**Escherichia coli RNA polymerase sigma-54 factor (rpoN)**

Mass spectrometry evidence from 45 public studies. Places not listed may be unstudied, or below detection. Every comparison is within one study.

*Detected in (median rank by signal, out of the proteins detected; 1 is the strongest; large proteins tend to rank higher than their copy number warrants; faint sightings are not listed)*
* cultured cells (Escherichia coli with Escherichia virus T7) — #940 of 2700 (1 study)
* cultured cells (Escherichia coli with Piromyces finnis) — #820 of 1600 (1 study)
* cultured cells (Escherichia coli with Escherichia phage hildybeyeler) — #1100 of 2400 (1 study)
* biofilm — #1100 of 2100 (2 studies, 1100 to 1200)
* cultured cells — #1100 of 2000 (39 studies, middle half 900 to 1200)

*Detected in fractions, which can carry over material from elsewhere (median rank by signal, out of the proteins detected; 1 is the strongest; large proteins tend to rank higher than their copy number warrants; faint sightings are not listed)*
* cultured cells, soluble high molecular weight fraction — #540 of 1800 (1 study)

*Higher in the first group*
* 90 min outgrowth vs stationary phase (0 min) [Escherichia coli K-12 cells growing in LB]: 2.9-fold (n=2)

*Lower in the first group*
* editing-deficient IleRS vs wild-type IleRS, both with clpB deletion and valine added [Escherichia coli K-12 cells]: 1.6-fold (n=4)
* editing-deficient IleRS vs wild-type IleRS, both with clpB deletion and norvaline added [Escherichia coli K-12 cells]: 1.9-fold (n=4)
* valine added vs no addition, editing-deficient IleRS with clpB deletion [Escherichia coli K-12 cells]: 1.7-fold (n=4)
* norvaline added vs no addition, editing-deficient IleRS with clpB deletion [Escherichia coli K-12 cells]: 1.9-fold (n=4); this study has 2 more such comparisons
* hfq deletion vs wild type [Escherichia coli K-12 MG1655 cells grown in Gutnick minimal medium and nitrogen-starved for 24 h]: 1.7-fold (n=3)

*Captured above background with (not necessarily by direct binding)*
* RpoB-SPA pull-down vs untagged K12 mock pull-down [anti-FLAG pull-downs from Escherichia coli K12 lysate with TEV elution]: 450-fold (n=3, technical repeats)
* RpoC-3xFLAG pull-down vs no-FLAG control pull-down [anti-FLAG pull-downs from formaldehyde-crosslinked Escherichia coli MG1655 cultures]: 44-fold (n=3)
* Resc4 pull-down vs column without bait [soluble lysate of Escherichia coli on Ni-NTA columns]: 5.4-fold (n=2)